Odf2 (Outer dense fiber protein 2), Rattus norvegicus [Q6AYX5]

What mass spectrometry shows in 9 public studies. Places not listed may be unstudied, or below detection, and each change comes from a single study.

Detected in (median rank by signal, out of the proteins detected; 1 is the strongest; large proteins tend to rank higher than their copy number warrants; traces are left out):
testis  no. 130 of 3000 (4 studies, 35 to 200)
spermatids  no. 260 of 4200 (1 study)
spermatocytes  no. 450 of 4300 (1 study)
urine  no. 1100 of 1900 (1 study)
Sertoli cells  no. 1800 of 4400 (1 study)
spleen  no. 1700 of 2600 (1 study)
neurointermediate lobe of pituitary  no. 5000 of 7800 (1 study)
heart primordium  no. 5000 of 7200 (1 study)

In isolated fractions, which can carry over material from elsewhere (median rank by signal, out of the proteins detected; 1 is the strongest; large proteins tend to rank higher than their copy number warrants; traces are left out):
spermatids, manchette  no. 12 of 1700 (1 study)

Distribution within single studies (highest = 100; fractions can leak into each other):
testis 100, spleen 1, lung 1
testis 100, lung 2

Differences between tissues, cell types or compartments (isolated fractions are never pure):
testis vs liver, both fresh frozen, in Rattus norvegicus: quantified only in testis frozen (n=4)